Proteome of human iPSC-derived embryoid bodies treated with control siRNA [1-525 of 4729]

Embryoid bodies are aggregates of pluripotent stem cells that differentiate spontaneously toward cells of all three germ layers. These embryoid bodies were made from the hi12 human iPSC line, plated on gelatin, and transfected with a non-targeting (scrambled) control siRNA before whole-cell lysis.

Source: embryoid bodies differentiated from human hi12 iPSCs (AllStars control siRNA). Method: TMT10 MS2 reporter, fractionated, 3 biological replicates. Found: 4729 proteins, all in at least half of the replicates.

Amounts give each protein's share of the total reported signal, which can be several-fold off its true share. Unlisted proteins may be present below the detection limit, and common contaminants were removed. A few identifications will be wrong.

AHNAK [Q09666]: 1.2%; ACTB [P60709]: 0.76%; FLNA [P21333]: 0.59%; KRT8 [P05787]: 0.55%; GAPDH [P04406]: 0.5%; HSPA8 [P11142]: 0.48%; HSP90AA1 [P07900]: 0.45%; ENO1 [P06733]: 0.43%; MYH9 [P35579]: 0.43%; PRKDC [P78527]: 0.39%; KRT18 [P05783]: 0.38%; HSP90B1 [P14625]: 0.37%; DYNC1H1 [Q14204]: 0.37%; FN1 [P02751]: 0.37%; EEF2 [P13639]: 0.36%; EEF1A1/EEF1A1P5 [P68104]: 0.36%; VCL [P18206]: 0.35%.
HSPA5 [P11021]: 0.34%; PKM [P14618]: 0.34%; FASN [P49327]: 0.33%; TUBA1C [Q9BQE3]: 0.32%; VIM [P08670]: 0.32%; TUBB4B [P68371]: 0.29%; HSPD1 [P10809]: 0.29%; HSP90AB1 [P08238]: 0.29%; MYH10 [P35580]: 0.28%; NCL [P19338]: 0.27%; PLEC [Q15149]: 0.27%; SPTAN1 [Q13813]: 0.26%; HNRNPU [Q00839]: 0.26%; ACTC1/ACTA1 [P68032]: 0.26%; CLTC [Q00610]: 0.25%; HNRNPM [P52272]: 0.24%; DSP [P15924]: 0.24%.
KRT19 [P08727]: 0.24%; FLNB [O75369]: 0.24%; NPM1 [P06748]: 0.23%; HSPA4 [P34932]: 0.23%; TLN1 [Q9Y490]: 0.22%; SPTBN1 [Q01082]: 0.22%; MSN [P26038]: 0.21%; ANXA2/ANXA2P2 [P07355]: 0.21%; COL3A1 [P02461]: 0.21%; NASP [P49321]: 0.21%; MAP4 [P27816]: 0.21%; HSPA9 [P38646]: 0.21%; VCP [P55072]: 0.2%; PARP1 [P09874]: 0.2%; LDHB [P07195]: 0.2%; FSCN1 [Q16658]: 0.19%; MAP1B [P46821]: 0.19%.
AKAP12 [Q02952]: 0.19%; PDIA3 [P30101]: 0.19%; H2BC15/H2BC9/H2BC18/… [Q99877]: 0.19%; PGK1 [P00558]: 0.19%; TKT [P29401]: 0.19%; YWHAE [P62258]: 0.19%; CCT8 [P50990]: 0.19%; ACTN4 [O43707]: 0.18%; PDIA4 [P13667]: 0.18%; EIF4A1 [P60842]: 0.17%; PPIA [P62937]: 0.17%; P4HB [P07237]: 0.17%; STIP1 [P31948]: 0.17%; CCT5 [P48643]: 0.17%; ALDOA [P04075]: 0.17%; TRIM28 [Q13263]: 0.17%; IQGAP1 [P46940]: 0.17%.
XRCC5 [P13010]: 0.17%; ANXA6 [P08133]: 0.16%; DDX5 [P17844]: 0.16%; NES [P48681]: 0.16%; EPRS1 [P07814]: 0.15%; LMNB1 [P20700]: 0.15%; H4C1 [P62805]: 0.15%; RRBP1 [Q9P2E9]: 0.15%; HNRNPA2B1 [P22626]: 0.15%; CFL1 [P23528]: 0.15%; FABP5 [Q01469]: 0.15%; IGF2BP1 [Q9NZI8]: 0.15%; CALD1 [E7EX44]: 0.15%; LRPPRC [P42704]: 0.15%; SND1 [Q7KZF4]: 0.15%; DHX9 [Q08211]: 0.15%; PRDX1 [Q06830]: 0.15%.
COL1A1 [P02452]: 0.15%; TCP1 [P17987]: 0.14%; TPR [P12270]: 0.14%; PHGDH [O43175]: 0.14%; RACK1 [P63244]: 0.14%; MDH2 [P40926]: 0.14%; YARS1 [P54577]: 0.14%; PABPC1/PABPC3 [P11940]: 0.14%; SERPINB9 [P50453]: 0.14%; HNRNPA1/HNRNPA1L3/HNRNPA1L2 [P09651]: 0.14%; XRCC6 [P12956]: 0.14%; SNRNP200 [O75643]: 0.14%; ILF3 [Q12906]: 0.14%; TPI1 [P60174]: 0.13%; ATP5F1A [P25705]: 0.13%; TOP2A [P11388]: 0.13%; CAND1 [Q86VP6]: 0.13%.
PPIB [P23284]: 0.13%; RPL3 [P39023]: 0.13%; COL6A3 [P12111]: 0.13%; CCT3 [P49368]: 0.13%; TAGLN [Q01995]: 0.13%; YWHAZ [P63104]: 0.13%; LDHA [P00338]: 0.13%; GSTP1 [P09211]: 0.13%; RANBP2 [P49792]: 0.13%; VDAC1 [P21796]: 0.13%; HDLBP [Q00341]: 0.13%; CSE1L [P55060]: 0.13%; ACLY [P53396]: 0.13%; HNRNPL [P14866]: 0.13%; HYOU1 [Q9Y4L1]: 0.12%; AARS1 [P49588]: 0.12%; PRPF8 [Q6P2Q9]: 0.12%.
GDI2 [P50395]: 0.12%; PAICS [P22234]: 0.12%; HNRNPK [P61978]: 0.12%; RPL5 [P46777]: 0.12%; IARS1 [P41252]: 0.12%; RPL4 [P36578]: 0.12%; ATP1A1 [P05023]: 0.12%; CCT2 [P78371]: 0.12%; FKBP4 [Q02790]: 0.12%; SYNCRIP [O60506]: 0.12%; IPO5 [O00410]: 0.12%; CCT6A [P40227]: 0.12%; CCT7 [Q99832]: 0.12%; RPS27A [P62979]: 0.12%; YWHAQ [P27348]: 0.12%; RPS3A [P61247]: 0.12%; KIF5B [P33176]: 0.12%.
CALR [P27797]: 0.12%; PFKP [Q01813]: 0.12%; EIF4G1 [Q04637]: 0.12%; FBN2 [P35556]: 0.12%; CAP1 [Q01518]: 0.12%; RPS3 [P23396]: 0.11%; NHERF1 [O14745]: 0.11%; GCN1 [Q92616]: 0.11%; NONO [Q15233]: 0.11%; CANX [P27824]: 0.11%; MTHFD1 [P11586]: 0.11%; LARS1 [Q9P2J5]: 0.11%; UBA1 [P22314]: 0.11%; HNRNPC [P07910]: 0.11%; COPA [P53621]: 0.11%; CCT4 [P50991]: 0.11%; EEF1G [P26641]: 0.11%.
EZR [P15311]: 0.11%; HSPH1 [Q92598]: 0.11%; H1-5 [P16401]: 0.11%; GFPT1 [Q06210]: 0.11%; RPS2 [P15880]: 0.11%; DDB1 [Q16531]: 0.11%; SUPT16H [Q9Y5B9]: 0.11%; SERPINH1 [P50454]: 0.11%; SSB [P05455]: 0.11%; AHCY [P23526]: 0.11%; PFN1 [P07737]: 0.11%; CNDP2 [Q96KP4]: 0.11%; PGAM1 [P18669]: 0.11%; SMC1A [Q14683]: 0.1%; TPM1 [Q6ZN40]: 0.1%; ATP5F1B [P06576]: 0.1%; WDR1 [O75083]: 0.1%.
CKAP5 [Q14008]: 0.1%; HNRNPD [Q14103]: 0.1%; PA2G4 [Q9UQ80]: 0.1%; ATIC [P31939]: 0.1%; PLS3 [P13797]: 0.1%; RPS8 [P62241]: 0.1%; NME2/NME2P1 [P22392]: 0.1%; PGD [P52209]: 0.099%; IDH1 [O75874]: 0.099%; HNRNPH1 [P31943]: 0.099%; PCBP1 [Q15365]: 0.099%; DPYSL2 [Q16555]: 0.099%; NUDC [Q9Y266]: 0.098%; RPS4X [P62701]: 0.098%; MCM3 [P25205]: 0.096%; HMGB1/HMGB1P1 [P09429]: 0.096%; ST13/ST13P5/ST13P4 [P50502]: 0.096%.
DPYSL3 [Q14195]: 0.096%; HNRNPA0 [Q13151]: 0.096%; NAA15 [Q9BXJ9]: 0.095%; DARS1 [P14868]: 0.095%; SMC3 [Q9UQE7]: 0.095%; H3C1/H3C15/H3-4 [P68431]: 0.095%; TALDO1 [P37837]: 0.095%; TARS1 [P26639]: 0.094%; SFPQ [P23246]: 0.094%; CTNNA1 [P35221]: 0.094%; ITGB1 [P05556]: 0.093%; DDX21 [Q9NR30]: 0.093%; KPNB1 [Q14974]: 0.093%; ACTN1 [P12814]: 0.093%; PODXL [O00592]: 0.092%; ANXA1 [P04083]: 0.092%; CKAP4 [Q07065]: 0.092%.
COL5A1 [P20908]: 0.092%; NUMA1 [Q14980]: 0.092%; RAB1A [P62820]: 0.091%; SMC2 [O95347]: 0.09%; GOT2 [P00505]: 0.09%; CAPRIN1 [Q14444]: 0.09%; PCNA [P12004]: 0.089%; TUFM [P49411]: 0.089%; SEPTIN9 [Q9UHD8]: 0.088%; VDAC2 [P45880]: 0.088%; SF3B3 [Q15393]: 0.088%; EIF3B [P55884]: 0.088%; MATR3 [P43243]: 0.088%; AP2B1 [P63010]: 0.088%; DDX17 [Q92841]: 0.088%; JUP [P14923]: 0.088%; RPL6 [Q02878]: 0.087%.
PSAT1 [Q9Y617]: 0.087%; COL1A2 [P08123]: 0.087%; PTBP1 [P26599]: 0.087%; PSMD1 [Q99460]: 0.087%; DDX1 [Q92499]: 0.086%; RPLP0/RPLP0P6 [P05388]: 0.086%; LAMB1 [P07942]: 0.086%; LMNA [P02545]: 0.086%; ADH5 [P11766]: 0.086%; UGP2 [Q16851]: 0.085%; EIF3A [Q14152]: 0.085%; RARS1 [P54136]: 0.085%; MSH2 [P43246]: 0.085%; RPS6 [P62753]: 0.085%; CSDE1 [O75534]: 0.085%; CACYBP [Q9HB71]: 0.084%; RPN1 [P04843]: 0.084%.
TFRC [P02786]: 0.084%; ALDH7A1 [P49419]: 0.084%; PSMC2 [P35998]: 0.083%; MDN1 [Q9NU22]: 0.083%; ANXA5 [P08758]: 0.083%; MACF1 [Q9UPN3]: 0.083%; SMARCA5 [O60264]: 0.083%; TOP1 [P11387]: 0.082%; TUBA1A/TUBA3D/TUBA3C [Q71U36]: 0.082%; MSH6 [P52701]: 0.082%; RPS11 [P62280]: 0.082%; MYO1B [O43795]: 0.082%; DDX3X [O00571]: 0.082%; PSMD2 [Q13200]: 0.081%; KHSRP [Q92945]: 0.081%; KTN1 [Q86UP2]: 0.081%; L1TD1 [Q5T7N2]: 0.081%.
RUVBL2 [Q9Y230]: 0.081%; THRAP3 [Q9Y2W1]: 0.081%; PDCD6IP [Q8WUM4]: 0.081%; LAMA1 [P25391]: 0.08%; FUBP1 [Q96AE4]: 0.079%; COPB2 [P35606]: 0.079%; MDH1 [P40925]: 0.078%; EFTUD2 [Q15029]: 0.078%; RPL17 [P18621]: 0.078%; LAMC1 [P11047]: 0.078%; EEF1D [P29692]: 0.078%; UCHL1 [P09936]: 0.078%; SF3B1 [O75533]: 0.078%; PRDX6 [P30041]: 0.078%; HAPLN1 [P10915]: 0.078%; GTF2I [P78347]: 0.078%; RPL7 [P18124]: 0.078%.
RPL10A [P62906]: 0.077%; HK1 [P19367]: 0.077%; FERMT2 [Q96AC1]: 0.077%; TAGLN2 [P37802]: 0.077%; CAD [P27708]: 0.077%; RCC2 [Q9P258]: 0.077%; LMNB2 [Q03252]: 0.077%; GART [P22102]: 0.077%; LRP1 [Q07954]: 0.076%; RUVBL1 [Q9Y265]: 0.076%; SERBP1 [Q8NC51]: 0.076%; STRAP [Q9Y3F4]: 0.076%; YWHAH [Q04917]: 0.076%; NPEPPS [P55786]: 0.076%; IGF2R [P11717]: 0.076%; GLG1 [Q92896]: 0.076%; BZW1 [Q7L1Q6]: 0.075%.
HMGCS1 [Q01581]: 0.075%; TCOF1 [Q13428]: 0.075%; KARS1 [Q15046]: 0.074%; GPI [P06744]: 0.074%; PSMC1 [P62191]: 0.074%; MCM4 [P33991]: 0.074%; CNN3 [Q15417]: 0.074%; UBR4 [Q5T4S7]: 0.074%; ATP2A2 [P16615]: 0.073%; NUP93 [Q8N1F7]: 0.073%; PAPSS1 [O43252]: 0.073%; SLC25A6 [P12236]: 0.073%; RPL10 [P27635]: 0.073%; PSMC5 [P62195]: 0.073%; MCM2 [P49736]: 0.072%; RPL35A [P18077]: 0.072%; RPSA [P08865]: 0.072%.
PSMD13 [Q9UNM6]: 0.071%; NID2 [Q14112]: 0.071%; SLC3A2 [P08195]: 0.071%; CNOT1 [A5YKK6]: 0.071%; PHB2 [Q99623]: 0.07%; RPS9 [P46781]: 0.07%; ITGAV [P06756]: 0.07%; GANAB [Q14697]: 0.069%; CHD4 [Q14839]: 0.069%; RPL24 [P83731]: 0.069%; NOP56 [O00567]: 0.069%; DHX15 [O43143]: 0.069%; GMPS [P49915]: 0.069%; PARK7 [Q99497]: 0.069%; COPB1 [P53618]: 0.069%; MCM7 [P33993]: 0.069%; HNRNPA3 [P51991]: 0.069%.
DDX46 [Q7L014]: 0.069%; RTCB [Q9Y3I0]: 0.069%; IMMT [Q16891]: 0.068%; EIF3L [Q9Y262]: 0.068%; TLN2 [Q9Y4G6]: 0.068%; RPL7A [P62424]: 0.068%; HNRNPR [O43390]: 0.068%; MCM6 [Q14566]: 0.068%; CTSD [P07339]: 0.068%; P4HA1 [P13674]: 0.067%; DKFZp686J1372 [Q5HYB6]: 0.067%; TUBB2A [Q13885]: 0.067%; RPS16 [P62249]: 0.067%; ACO2 [Q99798]: 0.067%; CTPS1 [P17812]: 0.067%; FUS [P35637]: 0.067%; RPS18 [P62269]: 0.067%.
PSMD3 [O43242]: 0.067%; SF3A1 [Q15459]: 0.067%; GARS1 [P41250]: 0.067%; RPS7 [P62081]: 0.066%; RPL32 [P62910]: 0.066%; TUBB [P07437]: 0.066%; HNRNPDL [O14979]: 0.066%; PSMA6 [P60900]: 0.065%; EIF5B [O60841]: 0.065%; MCM5 [P33992]: 0.065%; MKI67 [P46013]: 0.065%; PRMT1 [Q99873]: 0.065%; ALDH9A1 [P49189]: 0.065%; SHMT2 [P34897]: 0.065%; EIF4G2 [P78344]: 0.065%; H2AX [P16104]: 0.064%; HUWE1 [Q7Z6Z7]: 0.064%.
BSG [P35613]: 0.064%; SF3B2 [Q13435]: 0.064%; RPL11 [P62913]: 0.064%; FH [P07954]: 0.064%; ERP29 [P30040]: 0.064%; KLC1 [Q07866]: 0.064%; RPL28 [P46779]: 0.064%; TOP2B [Q02880]: 0.063%; DDX39B [Q13838]: 0.063%; ANXA3 [P12429]: 0.063%; UGDH [O60701]: 0.063%; SLC25A3 [Q00325]: 0.063%; PDIA6 [Q15084]: 0.063%; DLD [P09622]: 0.063%; YWHAG [P61981]: 0.063%; SMARCA4 [P51532]: 0.062%; HSD17B4 [P51659]: 0.062%.
SMC4 [Q9NTJ3]: 0.062%; CRABP2 [P29373]: 0.062%; EIF3C [Q99613]: 0.062%; CDK1 [P06493]: 0.062%; SRSF1 [Q07955]: 0.062%; SSRP1 [Q08945]: 0.062%; CBX5 [P45973]: 0.062%; CAPZB [B1AK87]: 0.062%; EPB41L2 [O43491]: 0.062%; PUF60 [Q9UHX1]: 0.062%; HMGB2 [P26583]: 0.061%; EEF1B2 [P24534]: 0.061%; CLIC4 [Q9Y696]: 0.061%; GSPT1 [P15170]: 0.061%; RAN [P62826]: 0.061%; CLIC1 [O00299]: 0.061%; DBN1 [Q16643]: 0.061%.
RPS5 [P46782]: 0.061%; NLRP2 [Q9NX02]: 0.061%; NOP58 [Q9Y2X3]: 0.061%; CALU [O43852]: 0.061%; XPO1 [O14980]: 0.061%; PDCD11 [Q14690]: 0.06%; PTK7 [Q13308]: 0.06%; RPL23 [P62829]: 0.06%; IGF2BP3 [O00425]: 0.06%; MACROH2A1 [O75367]: 0.06%; KHDRBS1 [Q07666]: 0.059%; RECQL [P46063]: 0.059%; USO1 [O60763]: 0.059%; PDLIM1 [O00151]: 0.059%; SLC25A13 [Q9UJS0]: 0.059%; WARS1 [P23381]: 0.058%; USP5 [P45974]: 0.058%.
TMPO [P42166]: 0.058%; RPS19 [P39019]: 0.058%; UGGT1 [Q9NYU2]: 0.058%; RPL13 [P26373]: 0.058%; RBMX [P38159]: 0.058%; NAP1L1 [P55209]: 0.058%; CTTN [Q14247]: 0.058%; TOMM70 [O94826]: 0.058%; ALDH2 [P05091]: 0.058%; SAFB [Q15424]: 0.057%; S100A10 [P60903]: 0.057%; DEK [P35659]: 0.057%; AP2A1 [O95782]: 0.057%; MAPRE1 [Q15691]: 0.057%; EIF2S3/EIF2S3B [P41091]: 0.057%; SEPTIN11 [Q9NVA2]: 0.057%; PSMA3 [P25788]: 0.057%.
PAFAH1B1 [P43034]: 0.056%; EIF2S1 [P05198]: 0.056%; HSPA1B/HSPA1A [P0DMV9]: 0.056%; PSMC3 [P17980]: 0.056%; SRSF3 [P84103]: 0.056%; SRSF9 [Q13242]: 0.056%; ABCE1 [P61221]: 0.056%; TNPO1 [Q92973]: 0.055%; HNRNPUL2 [Q1KMD3]: 0.055%; HDGF [P51858]: 0.055%; SEPTIN7 [Q16181]: 0.055%; MYL12A/MYL12B [P19105]: 0.055%; PPP2R1A [P30153]: 0.055%; VCAN [P13611]: 0.055%; ADAR [P55265]: 0.055%; HMGA1 [P17096]: 0.055%; HNRNPUL1 [Q9BUJ2]: 0.054%.
FXR1 [P51114]: 0.054%; VARS1 [P26640]: 0.054%; CDC37 [Q16543]: 0.054%; TPT1 [P13693]: 0.054%; TNC [P24821]: 0.054%; SAE1 [Q9UBE0]: 0.054%; FARSB [Q9NSD9]: 0.054%; ABCF1 [Q8NE71]: 0.053%; ASNS [P08243]: 0.053%; PSMA1 [P25786]: 0.053%; APEX1 [P27695]: 0.053%; RPL13A [P40429]: 0.053%; LTA4H [P09960]: 0.053%; H1-4 [P10412]: 0.053%; PPA1 [Q15181]: 0.053%; PPID [Q08752]: 0.053%; TJP1 [Q07157]: 0.053%.
HADHA [P40939]: 0.053%; EIF5A/EIF5AL1/EIF5A2 [P63241]: 0.052%; LIN28A [Q9H9Z2]: 0.052%; SEPTIN2 [Q15019]: 0.052%; CKB [P12277]: 0.052%; ARCN1 [P48444]: 0.052%; NAMPT [P43490]: 0.052%; ETF1 [P62495]: 0.052%; COPG1 [Q9Y678]: 0.052%; RPL15 [P61313]: 0.052%; API5 [Q9BZZ5]: 0.052%; PRDX2 [P32119]: 0.052%; RPL26L1/RPL26 [Q9UNX3]: 0.052%; KPNA2 [P52292]: 0.051%; CORO1C [Q9ULV4]: 0.051%; SUGT1 [Q9Y2Z0]: 0.051%; FKBP3 [Q00688]: 0.051%.
UBTF [P17480]: 0.051%; PRKCSH [P14314]: 0.051%; RPL8 [P62917]: 0.051%; AFDN [P55196]: 0.051%; UBA6 [A0AVT1]: 0.051%; ESYT1 [Q9BSJ8]: 0.051%; RDX [P35241]: 0.051%; MARS1 [P56192]: 0.05%; SMARCC1 [Q92922]: 0.05%; CTNND1 [O60716]: 0.05%; CSRP1 [P21291]: 0.05%; RPS12 [P25398]: 0.05%; DYNC1LI1 [Q9Y6G9]: 0.05%; EIF3E [P60228]: 0.05%; VPS35 [Q96QK1]: 0.05%; PSIP1 [O75475]: 0.05%; LRRC59 [Q96AG4]: 0.05%.
RPL27 [P61353]: 0.05%; PABPC4 [Q13310]: 0.05%; PGM1 [P36871]: 0.05%; PSMD11 [O00231]: 0.05%; LAP3 [P28838]: 0.049%; TXN [P10599]: 0.049%; MTREX [P42285]: 0.049%; RSL1D1 [O76021]: 0.049%; EIF3I [Q13347]: 0.049%; DCTN1 [Q14203]: 0.049%; CBS [P35520]: 0.049%; DNMT1 [P26358]: 0.048%; GLRX3 [O76003]: 0.048%; TPP2 [P29144]: 0.048%; TUBB6 [Q9BUF5]: 0.048%; COL18A1 [P39060]: 0.048%; NOLC1 [Q14978]: 0.048%.
HNRNPF [P52597]: 0.048%; GNAI2 [P04899]: 0.048%; STMN1 [P16949]: 0.048%; RPL9 [P32969]: 0.048%; SRSF6 [Q13247]: 0.048%; NARS1 [O43776]: 0.048%; GEMIN5 [Q8TEQ6]: 0.047%; HARS1 [P12081]: 0.047%; RAB7A [P51149]: 0.047%; QARS1 [P47897]: 0.047%; SRP72 [O76094]: 0.047%; TCERG1 [O14776]: 0.047%; SLC2A3/SLC2A14 [P11169]: 0.047%; PSMA7 [O14818]: 0.047%; RPL37A [P61513]: 0.047%.

The abundant proteins mix lineages. Epithelial keratins 8, 18 and 19 sit alongside mesenchymal vimentin, fibronectin and collagen III, and the muscle-type cardiac actin and filamin-C are also present. This fits the heterogeneous cell types that arise in embryoid bodies.